# Coatomer subunit gamma-1 (Os03g0227000) in Oryza sativa

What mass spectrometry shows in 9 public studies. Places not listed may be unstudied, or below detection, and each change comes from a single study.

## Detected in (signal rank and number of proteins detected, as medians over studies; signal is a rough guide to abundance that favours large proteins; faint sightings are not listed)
seed	#430 of 6000 (1 study)
anther	#270 of 1700 (1 study)
leaf	#600 of 6200 (5 studies, 390 to 1100)
seedling	#500 of 4200 (1 study)
leaf (Oryza sativa with Magnaporthe oryzae)	#700 of 2300 (1 study)
shoot (Oryza sativa with Rhizoctonia solani)	#990 of 4300 (1 study)
shoot	#1000 of 4300 (1 study)
cultured cells	#1300 of 1900 (1 study)